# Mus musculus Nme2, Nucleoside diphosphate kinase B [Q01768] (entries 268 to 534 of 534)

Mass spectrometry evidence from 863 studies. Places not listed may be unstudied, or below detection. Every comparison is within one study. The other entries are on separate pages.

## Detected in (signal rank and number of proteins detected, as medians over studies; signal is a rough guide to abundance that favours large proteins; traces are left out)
submandibular gland  rank 510 of 3900 (1 study)
flexor digitorum brevis muscle  rank 340 of 1700 (1 study)
liver endothelial cells  rank 540 of 4100 (1 study)
cardiac endothelial cells  rank 400 of 2100 (1 study)
nucleus pulposus  rank 580 of 4300 (1 study)
back skin dermis  rank 390 of 1900 (1 study)
hematopoietic stem cells  rank 350 of 1500 (3 studies, 61 to 1700)
dorsal root ganglion  rank 820 of 7900 (3 studies, 370 to 1300)
spinal cord stem cell cultures  rank 660 of 4900 (1 study)
blastocyst  rank 620 of 4200 (5 studies, 85 to 1500)
cerebrospinal fluid  rank 430 of 1900 (4 studies, 330 to 470)
bone marrow stromal cells  rank 290 of 800 (1 study)
small intestine epithelium  rank 660 of 4200 (2 studies, 480 to 850)
dentate gyrus granule cell layer  rank 630 of 3700 (1 study)
blood plasma  rank 310 of 840 (7 studies, 240 to 570)
amniotic fluid  rank 250 of 530 (1 study)
blood serum  rank 320 of 840 (3 studies, 98 to 520)
blood plasma (Mus musculus with Candida albicans)  rank 230 of 450 (1 study)
sperm  rank 660 of 3400 (2 studies, 410 to 900)
medial forebrain bundle  rank 440 of 1500 (1 study)
hippocampal CA pyramidal cell layer  rank 770 of 3800 (1 study)
nucleus accumbens  rank 540 of 1700 (4 studies, 450 to 880)
muscle satellite cells  rank 680 of 2700 (1 study)
urine  rank 320 of 610 (5 studies, 110 to 440)
cerebral microvessels  rank 630 of 2300 (1 study)
spinal cord neural stem cells  rank 990 of 5400 (1 study)
monocytic MDSCs  rank 580 of 1900 (1 study)
cecal contents (microbial community with Mus musculus)  rank 590 of 1800 (1 study)
thalamus  rank 540 of 1500 (1 study)
full-grown oocytes  rank 830 of 3400 (1 study)
oocytes  rank 860 of 3600 (5 studies, 140 to 2600)
aortic root  rank 760 of 2400 (1 study)
Th2 cells  rank 1400 of 7200 (1 study)
frontal cortex  rank 850 of 2800 (2 studies, 65 to 1600)
caudate putamen  rank 610 of 1500 (1 study)
hepatocellular carcinoma tumor  rank 540 of 1100 (1 study)
medial prefrontal cortex  rank 800 of 2400 (1 study)
inhibitory forebrain neurons  rank 1000 of 3800 (1 study)
retina  rank 1200 of 4500 (10 studies, middle half 730 to 1600)
morula  rank 700 of 1600 (3 studies, 180 to 1300)
alveolar type 2 cells  rank 1100 of 3700 (1 study)
MII oocytes  rank 1300 of 5200 (3 studies, 630 to 3400)
8-cell embryo  rank 850 of 1900 (4 studies, 490 to 1800)
intestinal crypt (Paneth cell-enriched)  rank 640 of 1000 (1 study)
TtT/GF cells  rank 940 of 2000 (1 study)
ventral tegmental area  rank 1200 of 3200 (1 study)
Hoxb8-FL cells  rank 1100 of 2600 (1 study)
late 2-cell embryo  rank 1700 of 5200 (2 studies, 450 to 3000)
cecal submucosal edema  rank 1200 of 2100 (1 study)
hippocampal graft (Homo sapiens with Mus musculus)  rank 2300 of 7600 (1 study)
2-cell embryo  rank 1400 of 2200 (1 study)
1-cell embryo  rank 1500 of 2500 (1 study)
4-cell embryo  rank 1900 of 3600 (2 studies, 1300 to 2500)
forebrain excitatory neurons  rank 2200 of 4700 (1 study)
intestinal crypts  rank 2200 of 3800 (2 studies, 2100 to 2400)
colon epithelium (Mus musculus with Citrobacter rodentium)  rank 3000 of 6300 (1 study)
bloodstream-form parasites (Trypanosoma brucei brucei with Mus musculus)  rank 3200 of 5300 (1 study)
mammary xenograft tumor (Homo sapiens with Mus musculus)  rank 4000 of 8100 (1 study)

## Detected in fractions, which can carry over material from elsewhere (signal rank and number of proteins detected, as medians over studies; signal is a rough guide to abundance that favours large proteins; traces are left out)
pancreatic cancer cells, culture medium  rank 16 of 2800 (1 study)
MIN6 cells, culture medium  rank 10 of 1100 (1 study)
brain and spinal cord, myelin  rank 27 of 4400 (1 study)
cortical cultures, culture medium (Mus musculus with Human alphaherpesvirus 1)  rank 23 of 2600 (1 study)
mast cell intracellular traps, secretome  rank 11 of 440 (1 study)
kidney, nuclear extract  rank 48 of 7200 (1 study)
fibroblasts, culture medium  rank 27 of 1900 (2 studies, 11 to 43)
Melan-a cells, culture medium  rank 20 of 850 (1 study)
Tm1 cells, culture medium  rank 21 of 940 (1 study)
cortical cultures, culture medium  rank 35 of 2500 (1 study)
MC38 cells, culture medium  rank 30 of 1800 (1 study)
mast cells, secretome  rank 14 of 340 (1 study)
embryonic fibroblasts, culture medium  rank 37 of 2300 (2 studies, 20 to 54)
iKras PDAC cells, OOPS organic phase  rank 43 of 2800 (1 study)
hepatocytes, culture medium  rank 36 of 1400 (1 study)
RAW264.7 cells, culture medium  rank 26 of 680 (1 study)
stem cells, chromatin  rank 69 of 4300 (1 study)
9091 pancreatic cancer cells, culture medium  rank 59 of 2700 (1 study)
brain, myelin  rank 32 of 640 (5 studies, 15 to 210)
cortical neurons, axons  rank 46 of 1100 (1 study)
T-cell blasts, T-cell immunological synaptosomes  rank 91 of 3300 (1 study)
embryonic stem cells, cytosol  rank 91 of 3300 (1 study)
cytotoxic T cells, culture medium  rank 54 of 1000 (1 study)
SCLC cells, extracellular vesicles  rank 83 of 2300 (1 study)
gonadal white adipocytes, culture medium  rank 150 of 6900 (1 study)
lung, nuclear extract  rank 160 of 7400 (1 study)
liver, membranes  rank 120 of 3500 (1 study)
liver, nuclear extract  rank 160 of 6500 (1 study)
C2C12 myotubes, culture medium  rank 74 of 1200 (1 study)
embryonic stem cells, nucleus  rank 150 of 4200 (1 study)
skeletal muscle, cytosol  rank 94 of 1500 (1 study)
cerebellar neurons, axons  rank 83 of 1100 (1 study)
hepatic stellate cells, cytosol  rank 150 of 3100 (1 study)
C2C12 cells, cytoplasm  rank 220 of 6900 (1 study)
8661 pancreatic cancer cells, culture medium  rank 140 of 2600 (1 study)
lung, soluble fraction  rank 120 of 1900 (1 study)
hippocampus, synaptosomes  rank 170 of 4000 (2 studies, 140 to 200)
reprogrammed hepatocytes, culture medium  rank 110 of 1700 (1 study)
bone marrow, cytoplasm  rank 250 of 7300 (1 study)
small intestinal epithelial cells, cytosol  rank 210 of 4900 (1 study)
brain endothelial cells, culture medium  rank 140 of 2000 (1 study)
induced regulatory T cells, cell surface  rank 150 of 2400 (1 study)
T-cell blasts, exosomes  rank 180 of 3100 (1 study)
cortical neuron neurites, neurites  rank 220 of 4500 (1 study)
skeletal muscle, soluble fraction  rank 180 of 3100 (1 study)
bone marrow-derived macrophages, culture medium  rank 120 of 1200 (1 study)
lung, insoluble fraction  rank 150 of 2000 (1 study)
4T1 cells, small extracellular vesicles  rank 190 of 3300 (2 studies, 100 to 280)
astrocytes, culture medium  rank 200 of 3400 (1 study)
primary hepatocytes, culture medium  rank 190 of 2900 (1 study)
liver, cytoplasm  rank 300 of 6600 (1 study)
mesothelial cells, cytosol  rank 240 of 4200 (1 study)
hippocampus, soluble fraction  rank 140 of 1500 (1 study)
heart left ventricle, soluble fraction  rank 230 of 3800 (1 study)
heart, membranes  rank 230 of 3800 (2 studies, 200 to 260)
triceps brachii muscle, soluble fraction  rank 100 of 720 (1 study)
cerebral cortex, synaptoneurosomes  rank 370 of 8600 (1 study)
bone marrow neutrophils, neutrophil extracellular traps (Mus musculus with SFTS virus)  rank 260 of 4200 (1 study)
liver, post-nuclear supernatant  rank 260 of 3800 (1 study)
cortical neuron soma, soma  rank 350 of 5800 (1 study)
brain, synaptoneurosomes  rank 310 of 4300 (1 study)
Renca cells, extracellular vesicles  rank 140 of 840 (1 study)
dermal fibroblasts, culture medium  rank 110 of 510 (3 studies, 47 to 200)
B16-F10 cells, extracellular vesicles  rank 200 of 1500 (1 study)
brain, mitochondria  rank 260 of 2500 (2 studies, 160 to 360)
3T3-J2 fibroblasts, culture medium  rank 180 of 1100 (1 study)
brain endothelial cells, extracellular vesicles  rank 400 of 4900 (1 study)
GT1-7 cells, light organelle pellet  rank 340 of 3500 (1 study)
cancer-associated fibroblasts, culture medium  rank 340 of 3400 (1 study)
TKE2 cells, extracellular vesicles  rank 200 of 1200 (1 study)
iKras PDAC cells, RNA-bound proteins (OOPS interface)  rank 310 of 2600 (1 study)
MC3T3-E1 cells, matrix vesicles  rank 250 of 1600 (1 study)
hippocampus, P2 membrane fraction  rank 330 of 2900 (1 study)
brown adipocytes, mitochondria  rank 360 of 3200 (1 study)
brain, extracellular vesicles  rank 350 of 2900 (2 studies, 160 to 540)
brain, synaptic vesicles  rank 370 of 3100 (1 study)
bone marrow neutrophils, neutrophil extracellular traps  rank 450 of 4600 (1 study)
4T1 cells, big extracellular vesicles  rank 170 of 620 (1 study)
dental epithelium, nucleus  rank 320 of 2000 (1 study)
heart, mitochondria  rank 260 of 1300 (7 studies, 190 to 420)
RAW264.7 cells, exosomes  rank 210 of 790 (1 study)
early differentiated embryonic stem cells, chromatin  rank 480 of 4200 (1 study)
Neuro-2a cells, soluble fraction  rank 270 of 1300 (1 study)
kidney, extracted fraction  rank 370 of 2300 (1 study)
cytotoxic T cells, extracellular vesicles  rank 310 of 1500 (1 study)
GT1-7 cells, mitochondria  rank 460 of 3400 (1 study)
B16-F1R2 cells, extracellular vesicles  rank 320 of 1500 (1 study)
frontal cortex, synaptosomes  rank 470 of 3000 (1 study)
embryonic stem cells, chromatin  rank 500 of 3400 (2 studies, 380 to 630)
prostate dorsolateral lobe, extracellular matrix  rank 300 of 1200 (1 study)
B16-F1 cells, extracellular vesicles  rank 340 of 1500 (1 study)
skeletal muscle, myofibrillar fraction  rank 300 of 1100 (1 study)
epiblast stem cells, chromatin  rank 580 of 4000 (1 study)
kidney, mitochondria  rank 370 of 1600 (1 study)
bone marrow, membranes  rank 860 of 8500 (1 study)
lung, extracellular vesicles  rank 480 of 2600 (1 study)
synaptosomes  rank 500 of 2300 (2 studies, 220 to 780)
liver, mitochondria  rank 520 of 2200 (3 studies, 340 to 610)
dermal microvascular endothelial cells, extracellular vesicles  rank 640 of 3300 (1 study)
brain, nucleus  rank 620 of 3100 (1 study)
J774 macrophages, light membranes  rank 630 of 3100 (1 study)
striatum, synaptic membranes  rank 560 of 2400 (1 study)
cortical neurons, membranes  rank 510 of 1900 (1 study)
brain, synaptosomes  rank 500 of 1800 (1 study)
neocortex, 80S ribosomes  rank 560 of 2200 (1 study)
lung, integral membranes  rank 560 of 2200 (1 study)
spinal cord, insoluble fraction  rank 770 of 3800 (1 study)
liver, nucleus  rank 680 of 2800 (1 study)
primary myoblasts, cytoplasm  rank 800 of 3800 (1 study)
mesothelial cells, membranes  rank 1000 of 6000 (1 study)
primary hepatocytes, insoluble fraction  rank 610 of 2200 (1 study)
intestinal organoids, mitochondria  rank 690 of 2700 (1 study)
hepatic stellate cells, membranes  rank 860 of 3900 (1 study)
embryonic stem cells, nuclear extract  rank 860 of 3800 (1 study)
small intestinal epithelial cells, membranes  rank 1100 of 6400 (1 study)
C2C12 cells, nucleus  rank 1300 of 5800 (1 study)

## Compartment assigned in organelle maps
cytosol  E14TG2a cells, RAW264.7 cells

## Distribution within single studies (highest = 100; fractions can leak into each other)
blastocyst 100, morula 57, 8-cell embryo 20, 4-cell embryo 14
left ventricle 100, right ventricle 93, right atrium 49, left atrium 48
podocytes 100, glomerular endothelial cells 55, mesangial cells 43
thymus 100, lung 85, spleen 77, kidney 37
blastocyst 100, morula 78, 8-cell embryo 45, 4-cell embryo 25, down to late 1-cell embryo 12
cultured microglia 100, BV-2 cells 86, microglia 45
kidney 100, liver 81, brain 40
skeletal muscle 100, heart 94, kidney 61, small intestine 34, down to spleen 14
paw skin 100, sciatic nerve 83, dorsal spinal cord 58, dorsal root ganglion 35
fractions of neural stem cells: cytosol 100, whole 48, nucleus 5
fractions of 4T1 cells: motile vesicles 100, 2800 g pellet 43, blebbisomes 42, large extracellular vesicles 41, down to small extracellular vesicles 15

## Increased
mouse oocytes and preimplantation embryos | 8-cell embryo vs 4-cell embryo | 1.8x (n=3)
primary B cells from mouse lymph nodes, activated in culture | LPS + IL-4 stimulation vs naive | 2.5x (n=3)
primary B cells from mouse lymph nodes | activated vs naive | 3.1x (n=3)
CD19+ B cells sorted from lymph nodes of adult C57BL/6 mice | LPS and IL-4 (24 h) vs naive | 2.4x (n=3)
B cells purified from lymph nodes of adult C57BL/6 mice | anti-CD40 + IL-4 (40 h) vs naive | 1.6x (n=3)
B cells purified from lymph nodes of adult C57BL/6 mice | anti-IgM (40 h) vs naive | 2.4x (n=3)
B cells purified from lymph nodes of adult C57BL/6 mice | anti-IgM + anti-CD40 (40 h) vs naive | 2.4x (n=3)
B cells purified from lymph nodes of adult C57BL/6 mice | anti-IgM + anti-CD40 + IL-4 (40 h) vs naive | 2.3x (n=3)
B cells purified from lymph nodes of adult C57BL/6 mice | anti-IgM + IL-4 (40 h) vs naive | 1.9x (n=3)
blastocysts from C57BL/6J female x PWK/PhJ male mice, cultured in vitro from 8-cell embryos vs full-grown oocytes of C57BL/6J female mice | blastocyst vs full-grown oocyte | 10x (n=2)
blood plasma of C57BL/6 (Black) mice | 5 days after Trypanosoma brucei brucei infection vs before infection, in control Black mice | 2.9x (n=4)
blood plasma of haptoglobin-knockout mice | 5 days after Trypanosoma brucei brucei infection vs before infection, in haptoglobin-knockout mice | 2.1x (n=4)
serum of adult male DBA/2 mice | malaria-associated ARDS at 7 days post-infection vs uninfected control | 9.1x (n=4)
serum of adult male DBA/2 mice | malaria-associated ARDS at 9 days post-infection vs uninfected control | 6.1x (n=4)
TCA/acetone-precipitated serum of adult male DBA/2 mice | malaria-associated ARDS at 7 days post-infection vs uninfected control | 7.3x (n=4)
TCA/acetone-precipitated serum of adult male DBA/2 mice | malaria-associated ARDS at 9 days post-infection vs uninfected control | 6.8x (n=4)
sorted CD45-intermediate B220-intermediate IgM-negative pro- and pre-B cell precursors from bone marrow of mice | leukemia with homozygous mutant IL7R vs control pro/pre-B cells | 1.8x (n=3)
ex vivo lumbar dorsal root ganglia of adult male C57BL/6 mice | SCF (1 h) vs vehicle | 1.3x (n=5)
sorted Lin-Sca1+c-Kit+ hematopoietic stem and progenitor cells from E16.5 fetal liver of mice | Becn1 knockout vs wild type, E16.5 | 4.8x (n=3)
mouse embryonic stem cell-derived gastruloids | 96 h vs 0 h | 1.8x (n=3)
mouse embryonic stem cell-derived gastruloids | 120 h vs 0 h | 1.9x (n=3)
hearts of 26-day-old Bud23 fl/fl mice | Bud23 knockout (Mck-Cre) vs Cre-negative littermate control | 1.7x (n=3)
ultrapure mitochondria isolated from hearts of 17-week-old mice | Ssbp1 knockout vs control | 1.4x (n=5)
Percoll-purified mitochondria from hearts of mice | Tfam knockout vs control | 1.5x (n=2)
kidney of C57BL/6J mice | 4 weeks vs 1 week of age | 1.7x (n=10)
liver of BALB/c nude mice | SEKI melanoma xenograft cachexia vs tumour-free controls, females | 1.4x (n=2)
livers of adult female mice after 24 h fasting | hepatocyte Tsc1 knockout with RagA GTP vs wild type | 1.4x (n=4)
liver of mice | liver-specific Lonp1 knockout vs wild type | 1.6x (n=3)
lungs of adult mice with doxycycline-inducible Nedd4-2 deletion in lung epithelial cells and littermate controls | Nedd4-2 conditional knockout vs control, both on vehicle food | 1.6x (n=8)
matrix vesicles isolated from extracellular matrix of MC3T3-E1 mouse osteoblast cultures | day 21 vs day 7 of osteogenic differentiation | 1.8x (n=3)
mouse oocytes and pre-implantation embryos, zona pellucida removed | morula vs 8-cell embryo | 2.7x (n=2)
mouse oocytes and preimplantation embryos | morula vs 8-cell embryo | 1.6x (n=3)
naive CD4+ T cells purified from spleens of mice | 24 h activation with anti-CD3/CD28 vs resting, young mice | 1.9x (n=3)
phagosomes isolated from RAW264.7 mouse macrophages | IFN-γ activation vs resting | 3.8x (n=3)
neural retina of mice | AdipoR1 knockout vs wild type | 1.7x (n=6)
sorted male germ cells from mouse testis | round spermatids vs late diplotene spermatocytes | 1.8x (n=3)

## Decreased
conditioned medium of lethally irradiated mouse 3T3-J2 fibroblast feeder cells | low-quality vs standard-quality feeder layer, medium at 6 h | 1.6x (n=3)
brain of C57BL/6J mice | 4 weeks vs 1 week of age | 2x (n=9)
crude synaptic vesicle fraction from brains of mice | 3 months vs 1 month old, wild type | 1.7x (n=3)
EpCAM+ colonic epithelial cells sorted from distal colon of C57BL/6 mice | wild-type C. rodentium-attached cells (6 dpi) vs uninfected | 2.8x (n=3)
EpCAM+ colonic epithelial cells sorted from distal colon of C57BL/6 mice | CRM12 C. rodentium-attached cells (6 dpi) vs uninfected | 2.3x (n=3)
mouse embryonic fibroblasts and early iPSC colonies during reprogramming with Yamanaka factors | CYLD-deficient vs wild-type, day 3 of reprogramming | 1.7x (n=3)
mouse embryonic fibroblasts and early iPSC colonies during reprogramming with Yamanaka factors | CYLD-deficient vs wild-type, day 4 of reprogramming | 2.9x (n=3)
epididymal visceral white adipose tissue of mice | 4 weeks high-fat diet then 4 weeks chow vs 8 weeks regular chow | 1.6x (n=5)
neutrophils differentiated from mouse Hoxb8 cells for 4 days vs mouse Hoxb8 cell-derived progenitors, before differentiation | day 4 neutrophils vs day 0 progenitors, control cells | 1.6x (n=3)
kidney of adult mice | unilateral ureteral obstruction vs sham operation | 2x (n=5)
cultured primary mouse mast cells | IgE and IL-33 vs untreated | 1.8x (n=4)
cultured primary mouse mast cells | IL-4 and IL-33 vs untreated | 1.6x (n=4)
mouse embryonic fibroblast (MEF) cells | osmotic stress (sucrose 450 mosm/L, 24 h) vs control medium, both mock transfected | 1.7x (n=5)
NIH3T3 mouse fibroblast stable clones expressing human Erk1 | day 3 vs day 1 after plating, wild-type Erk1 | 1.5x (n=3)
oocytes isolated from mouse ovaries | postnatal day 21 vs day 15 | 1.6x (n=6)
back skin of mice | old vs young | 1.4x (n=4)
sorted male germ cells from mouse testis | early diplotene vs late pachytene spermatocytes | 3.1x (n=3)

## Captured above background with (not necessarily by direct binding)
PIP-bead pull-downs from mouse CD4+ T cells | PI(4,5)P2 beads vs control beads | 6.9x (n=2)
anti-GR ChIP pull-downs from mouse embryonic fibroblasts | anti-GR pull-down vs IgG pull-down, in wild-type cells | 2.7x (n=3)
ChIP pull-downs of crosslinked chromatin from mouse R1E embryonic stem cells | TRF2 ChIP vs IgG ChIP | 11x (n=4)
EU-RNA click-chemistry pull-downs from mouse embryonic stem cells | EU-labelled vs no-EU control, 6 h of NANOG degradation | quantified only in EU 6 h (n=3)
ChIP pull-downs of crosslinked chromatin from mouse liver | TRF2 ChIP vs IgG ChIP | quantified only in TRF2 ChIP (n=4)
streptavidin pull-downs from mouse N2a cells stably expressing myc-APEX2-CCNF | APEX2-CCNF biotinylation with biotin-phenol vs without biotin-phenol | 8.2x (n=3)

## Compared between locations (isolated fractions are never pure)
extracellular vesicles from mouse 4T1 breast cancer cells | MoVes vs small EVs | 7.2x higher (n=3)
extracellular vesicles from mouse 4T1 breast cancer cells | MoVes vs large EVs | 2.1x higher (n=3)
Mus musculus brain | pericentric heterochromatin vs whole nuclei, brain | 32x lower (n=3)
Mus musculus | brain capillary fraction vs whole brain lysate | 3.4x lower (n=4)
Mus musculus | dorsal spinal cord vs dorsal root ganglia | 1.7x higher (n=6)
Mus musculus | kidney vs brain | 2.5x higher (n=2)
Mus musculus nuclear extract | kidney vs liver, ZT4 | 2.3x higher (n=3)
Mus musculus nuclear extract | kidney vs liver, ZT7 | 1.7x higher (n=3)
heart tissue of mice | left atrium vs left ventricle | 2x lower (n=3)
Mus musculus | liver vs brain | 2x higher (n=2)
Mus musculus | lung vs kidney | 2x higher (n=3)
Mus musculus nuclear extract | lung vs liver, ZT10 | 2.6x lower (n=3)
mouse neural stem cells | nucleus vs whole cell input | 8.9x lower (n=4)
mouse neural stem cells | nucleus vs cytosol | 19x lower (n=4)
Mus musculus | podocytes vs endothelial cells | 1.8x higher (n=5)
Mus musculus | outer nuclear layer vs photoreceptor segments, in control mice | 2.2x lower (n=6)
heart tissue of mice | right atrium vs right ventricle | 1.8x lower (n=3)
Mus musculus | epithelial cell-enriched fraction vs whole jejunum tissue | 1.7x lower (n=9)
Mus musculus T-cell blasts | TIS vs parental cell lysate | 1.5x higher (n=3)

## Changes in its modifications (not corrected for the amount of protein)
S120 phosphorylation (Q01768): mouse NIH3T3 cell clones stably expressing human Erk1 | day 3 vs day 1 after plating, Erk1 R84H | 8.6x lower (n=3)
S120 phosphorylation (Q01768): mouse NIH3T3 cell clones stably expressing human Erk1 | BVD-523 vs no inhibitor, Erk1 R84S, day 3 | 3.8x lower (n=3)
Y151 phosphotyrosine (Q01768): mouse NMuMG mammary epithelial cells stably expressing the indicated construct | Fgfr2 lacking exon 18 vs full-length Fgfr2 | 4.2x lower (n=3)